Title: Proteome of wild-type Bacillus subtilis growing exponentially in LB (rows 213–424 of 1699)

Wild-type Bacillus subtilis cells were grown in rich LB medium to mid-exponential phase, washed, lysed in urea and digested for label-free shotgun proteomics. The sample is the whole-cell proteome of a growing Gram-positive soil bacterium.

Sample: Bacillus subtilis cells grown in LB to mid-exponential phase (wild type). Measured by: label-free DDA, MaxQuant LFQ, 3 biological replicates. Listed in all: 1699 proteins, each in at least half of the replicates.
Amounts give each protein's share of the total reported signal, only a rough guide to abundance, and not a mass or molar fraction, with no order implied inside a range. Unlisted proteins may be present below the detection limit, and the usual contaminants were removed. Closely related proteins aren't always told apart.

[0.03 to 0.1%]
abh (Putative transition state regulator Abh); accA (Acetyl-coenzyme A carboxylase carboxyl transferase subunit alpha); accB (Biotin carboxyl carrier protein of acetyl-CoA carboxylase); accD (Acetyl-coenzyme A carboxylase carboxyl transferase subunit beta); acpA (Acyl carrier protein); apt (Adenine phosphoribosyltransferase); aroC (Chorismate synthase); aspS (Aspartate--tRNA(Asp/Asn) ligase); atpC (ATP synthase epsilon chain); atpF (ATP synthase subunit b); atpG (ATP synthase gamma chain); atpH (ATP synthase subunit delta); azoR1 (FMN-dependent NADH:quinone oxidoreductase 1); bfmBAA (2-oxoisovalerate dehydrogenase subunit alpha); bfmBAB (2-oxoisovalerate dehydrogenase subunit beta); bglH (Aryl-phospho-beta-D-glucosidase BglH); brxA (Bacilliredoxin BrxA); chdC (Coproheme decarboxylase); cheY (Chemotaxis protein CheY); citZ (Citrate synthase 2); cmk (Cytidylate kinase); cshB (DEAD-box ATP-dependent RNA helicase CshB); cspC (Cold shock protein CspC); cspD (Cold shock protein CspD); cspR (Putative tRNA (cytidine(34)-2'-O)-methyltransferase).
cysS (Cysteine--tRNA ligase); dacA (D-alanyl-D-alanine carboxypeptidase DacA); dapG (Aspartokinase 1); ddl (D-alanine--D-alanine ligase); deoD (Purine nucleoside phosphorylase DeoD-type); der (GTPase Der); dhbB (Isochorismatase); dhbC (Isochorismate synthase DhbC); divIVA (Septum site-determining protein DivIVA); dltD (Protein DltD); dnaA (Chromosomal replication initiator protein DnaA); dnaJ (Chaperone protein DnaJ); dnaN (Beta sliding clamp); dxr (1-deoxy-D-xylulose 5-phosphate reductoisomerase); efp (Elongation factor P); engB (Probable GTP-binding protein EngB); era (GTPase Era); fabD (Malonyl CoA-acyl carrier protein transacylase); fabG (3-oxoacyl-[acyl-carrier-protein] reductase FabG); fabHA (Beta-ketoacyl-[acyl-carrier-protein] synthase III 1); fabL (Enoyl-[acyl-carrier-protein] reductase [NADPH] FabL); ffh (Signal recognition particle protein); floA (Flotillin-like protein FloA); fmt (Methionyl-tRNA formyltransferase); folD (Bifunctional protein FolD).
ftsE (Cell division ATP-binding protein FtsE); ftsY (Signal recognition particle receptor FtsY); galE (UDP-glucose 4-epimerase); glmU (Bifunctional protein GlmU); glpT (Glycerol-3-phosphate transporter); glyQ (Glycine--tRNA ligase alpha subunit); gpsA (Glycerol-3-phosphate dehydrogenase [NAD(P)+]); greA (Transcription elongation factor GreA); grpE (Protein GrpE); gsaB (Glutamate-1-semialdehyde 2,1-aminomutase 2); gyrA (DNA gyrase subunit A); gyrB (DNA gyrase subunit B); hemB (Delta-aminolevulinic acid dehydratase); hemL (Glutamate-1-semialdehyde 2,1-aminomutase); hisS (Histidine--tRNA ligase); hit (Protein hit); hmoA (Heme-degrading monooxygenase HmoA); htpG (Chaperone protein HtpG); ilvK (Branched-chain-amino-acid aminotransferase 2); iolS (Aldo-keto reductase IolS); ispG (4-hydroxy-3-methylbut-2-en-1-yl diphosphate synthase (flavodoxin)); katA (Vegetative catalase); ldh (L-lactate dehydrogenase); lepA (Elongation factor 4); ligA (DNA ligase).
lipA (Lipoyl synthase); lon1 (Lon protease 1); lplJ (Lipoate-protein ligase LplJ); lutA (Lactate utilization protein A); lutB (Lactate utilization protein B); lutC (Lactate utilization protein C); luxS (S-ribosylhomocysteine lyase); lytB (Amidase enhancer); map (Methionine aminopeptidase 1); menB (1,4-dihydroxy-2-naphthoyl-CoA synthase); metG (Methionine--tRNA ligase); metQ (Methionine-binding lipoprotein MetQ); mfd (Transcription-repair-coupling factor); miaB (tRNA-2-methylthio-N(6)-dimethylallyladenosine synthase); mnmA (tRNA-specific 2-thiouridylase MnmA); mnmG (tRNA uridine 5-carboxymethylaminomethyl modification enzyme MnmG); mtaB (Threonylcarbamoyladenosine tRNA methylthiotransferase MtaB); mtlF (Mannitol-specific phosphotransferase enzyme IIA component); mtnA (Methylthioribose-1-phosphate isomerase); mtnK (Methylthioribose kinase); mtnN (5'-methylthioadenosine/S-adenosylhomocysteine nucleosidase); murB (UDP-N-acetylenolpyruvoylglucosamine reductase); murD (UDP-N-acetylmuramoylalanine--D-glutamate ligase); murE (UDP-N-acetylmuramoyl-L-alanyl-D-glutamate--2,6-diaminopimelate ligase); murF (UDP-N-acetylmuramoyl-tripeptide--D-alanyl-D-alanine ligase).
murG (UDP-N-acetylglucosamine--N-acetylmuramyl-(pentapeptide) pyrophosphoryl-undecaprenol N-acetylglucosamine transferase); nrdE (Ribonucleoside-diphosphate reductase subunit alpha); nrdF/yosP (Ribonucleoside-diphosphate reductase subunit beta); nrnA (Bifunctional oligoribonuclease and PAP phosphatase NrnA); nusG (Transcription termination/antitermination protein NusG); obg (GTPase Obg); oppA (Oligopeptide-binding protein OppA); opuAA (Glycine betaine transport ATP-binding protein OpuAA); panB (3-methyl-2-oxobutanoate hydroxymethyltransferase); panC (Pantothenate synthetase); parE (DNA topoisomerase 4 subunit B); pckA (Phosphoenolpyruvate carboxykinase (ATP)); pcrA (ATP-dependent DNA helicase PcrA); pdp (Pyrimidine-nucleoside phosphorylase); pdxK (Pyridoxine kinase); pepF (Oligopeptidase PepF); pepT (Peptidase T); pgcA (Phosphoglucomutase); pgl (6-phosphogluconolactonase); pheS (Phenylalanine--tRNA ligase alpha subunit); phoH (PhoH-like protein); pncB (Nicotinate phosphoribosyltransferase); ponA (Penicillin-binding protein 1A/1B); prfA (Peptide chain release factor 1); proA (Gamma-glutamyl phosphate reductase).
punA (Purine nucleoside phosphorylase 1); purB (Adenylosuccinate lyase); pyrB (Aspartate carbamoyltransferase catalytic subunit); pyrD (Dihydroorotate dehydrogenase B (NAD(+)), catalytic subunit); pyrE (Orotate phosphoribosyltransferase); pyrF (Orotidine 5'-phosphate decarboxylase); pyrH (Uridylate kinase); pyrK (Dihydroorotate dehydrogenase B (NAD(+)), electron transfer subunit); queA (S-adenosylmethionine:tRNA ribosyltransferase-isomerase); rbgA (Ribosome biogenesis GTPase A); rbsB (Ribose import binding protein RbsB); rbsD (D-ribose pyranase); rbsK (Ribokinase); recA (Protein RecA); rho (Transcription termination factor Rho); ribH (6,7-dimethyl-8-ribityllumazine synthase); rny (Ribonuclease Y); rpmB (Large ribosomal subunit protein bL28); rpmGA (Large ribosomal subunit protein bL33A); rpoZ (DNA-directed RNA polymerase subunit omega); rpsR (Small ribosomal subunit protein bS18); rsfS (Ribosomal silencing factor RsfS); salA (Iron-sulfur cluster carrier protein); sdhB (Succinate dehydrogenase iron-sulfur subunit); secDF (Protein translocase subunit SecDF).
serB (Phosphoserine phosphatase); serC (Phosphoserine aminotransferase); serS (Serine--tRNA ligase); sigA (RNA polymerase sigma factor SigA); sppA (Putative signal peptide peptidase SppA); srfAD (Surfactin synthase thioesterase subunit); ssbA (Single-stranded DNA-binding protein A); suhB (Inositol-1-monophosphatase); tagD (Glycerol-3-phosphate cytidylyltransferase); tagE (Poly(glycerol-phosphate) alpha-glucosyltransferase); tgt (Queuine tRNA-ribosyltransferase); trhO (tRNA uridine(34) hydroxylase); trhP1 (tRNA hydroxylation protein P1); trpS (Tryptophan--tRNA ligase); trxB (Thioredoxin reductase); udk (Uridine kinase); wapA (tRNA nuclease WapA); yaaK (Nucleoid-associated protein YaaK); yabR (Uncharacterized protein YabR); yccF (Uncharacterized protein YccF); yceC (Stress response protein SCP2); yceD (General stress protein 16U); yceH (Uncharacterized protein YceH); yclQ (Petrobactin-binding protein YclQ); ydgI (Putative NAD(P)H nitroreductase YdgI).
ydjI (Uncharacterized protein YdjI); yfiY (Probable siderophore-binding lipoprotein YfiY); yfkO (Putative NAD(P)H nitroreductase YfkO); yfmC (Fe(3+)-citrate-binding protein YfmC); yfmS (Putative sensory transducer protein YfmS); yfmT (Benzaldehyde dehydrogenase YfmT); yhaM (3'-5' exoribonuclease YhaM); yhfQ (Putative ABC transporter substrate-binding lipoprotein YhfQ); ykaA (UPF0111 protein YkaA); ykuJ (Uncharacterized protein YkuJ); ykwC (Uncharacterized oxidoreductase YkwC); yloV (Protein YloV); ylyB (Uncharacterized RNA pseudouridine synthase YlyB); ymdB (2',3'-cyclic-nucleotide 2'-phosphodiesterase); yodC (Putative NAD(P)H nitroreductase YodC); yqeG (Probable phosphatase YqeG); yqeH (Uncharacterized protein YqeH); yqeI (Probable RNA-binding protein YqeI); yqgA (Cell wall-binding protein YqgA); yqhT (Uncharacterized peptidase YqhT); yqiT (Leucine dehydrogenase); yqjE (Uncharacterized protein YqjE); ysdC (Putative aminopeptidase YsdC); ytcI (Uncharacterized acyl--CoA ligase YtcI); ytiB (Putative carbonic anhydrase YtiB).
ytkL (UPF0173 metal-dependent hydrolase YtkL); ytpR (Putative tRNA-binding protein YtpR); ytxK (Uncharacterized protein YtxK); yugG (Uncharacterized HTH-type transcriptional regulator YugG); yugJ (Probable NADH-dependent butanol dehydrogenase 1); yugK (Probable NADH-dependent butanol dehydrogenase 2); yukE (Protein YukE); yutI (Putative nitrogen fixation protein YutI); yutJ (NADH dehydrogenase-like protein YutJ); yvlB (Uncharacterized protein YvlB); ywrO (General stress protein 14); yxeH (Putative phosphatase YxeH).